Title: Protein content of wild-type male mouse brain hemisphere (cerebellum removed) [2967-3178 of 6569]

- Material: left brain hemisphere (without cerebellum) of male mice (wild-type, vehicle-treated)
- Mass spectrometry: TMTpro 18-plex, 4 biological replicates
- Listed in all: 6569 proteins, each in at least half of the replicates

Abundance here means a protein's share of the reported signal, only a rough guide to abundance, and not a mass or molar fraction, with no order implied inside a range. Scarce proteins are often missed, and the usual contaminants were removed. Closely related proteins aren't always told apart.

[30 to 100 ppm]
- Abca5
- Abcb9
- Abhd10
- Abhd11
- Acads
- Actl6b
- Agpat1
- Anp32b
- Apod
- Arhgdib
- Armc8
- Ate1
- Atp13a1
- Bcam
- Becn1
- Brcc3
- Btf3l4
- C1qb
- Ca8
- Cc2d1b
- Ccdc124
- Ccdc90b
- Cd82
- Cdc23
- Celf1
- Chmp1b2
- Chmp2a
- Chmp3
- Chtop
- Coa3
- Coa7
- Coasy
- Cog7
- Col4a1
- Cops8
- Coq6
- Cpsf7
- Csnk1g1
- Cstf3
- Cuta
- Dcakd
- Ddi2
- Ddx19a
- Dhx30
- Dhx36
- Dmxl1
- Dock1
- Dock10
- Edc4
- Efr3a
- Eloc
- Emc8
- Endod1
- Enoph1
- Faf1
- Fam136a
- Fdxr
- Fryl
- Gabrb3
- Gar1
- Gatb
- Gfra2
- Glyr1
- Gm2a
- Golga2
- Gopc
- Gpcpd1
- Gsk3a
- Gucy1a1
- H2bu2
- Hdac5
- Heatr5b
- Hexa
- Hif3a
- Hist2h2aa1
- Htra1
- Igbp1
- Itm2c
- Kazn
- Kcna1
- Kcna4
- Kcnq5
- Kit
- Lama1
- Lama4
- Lamp2
- Lamtor3
- Larp6
- Lemd3
- Lin7b
- Lmtk2
- Lpgat1
- Lrba
- Lrrc40
- Lrrfip2
- Lsm12
- Luc7l
- Magee1
- Mapk9
- Mboat7
- Mix23
- Mmab
- Mob4
- Mpdz
- Mpv17l
- Mrpl37
- Mrps15
- Mrps7
- Mrps9
- Msrb2
- Mta2
- Mtfp1
- Mtrex
- Naa10
- Naa50
- Nbas
- Ncbp1
- Ndufb11
- Necap2
- Nell2
- Nit2
- Npl
- Nrp2
- Ntng1
- Ostf1
- Pak5
- Pdlim1
- Plbd2
- Plekhb1
- Plppr3
- Pmch
- Polr2a
- Pomgnt2
- Prpf4
- Ptbp1
- Ptn
- Ptpn1
- Ptprn
- Rab11fip2
- Rab31
- Rab33a
- Ralyl
- Rbbp7
- Rbfox3
- Rbm26
- Rbsn
- Rcc1
- Rdh11
- Reep2
- Reps2
- Rgs10
- Rilpl1
- Rmnd1
- Rock1
- Rps21
- Rps6ka5
- RtcA
- Sart1
- Scn1b
- Scn8a
- Scyl1
- Sec24b
- Sec62
- Sephs2
- Serpinb9
- Setd3
- Sf3a2
- Shoc2
- Slc16a1
- Slc27a1
- Slc43a2
- Slc6a9
- Slc7a14
- Smarca2
- Smarce1
- Snrpa1
- Sntb1
- Snu13
- Spcs2
- Spef2
- Spock2
- Ssrp1
- Stk32c
- Taco1
- Taf15
- Tbc1d15
- Tcp11l1
- Th
- Tmcc2
- Tmed2
- Tnpo3
- Trappc13
- Ttc39b
- U2af1
- Uap1
- Ubash3b
- Ube2d3
- Ube2j1
- Ube2v2
- Ube3c
- Ubxn2b
- Usp10
- Vamp4
- Vamp7
- Vps41
- Wdr91
- Wrnip1
- Xkr4
- Xpo5
- Zc3h18
- Zc3h7b
- Znfx1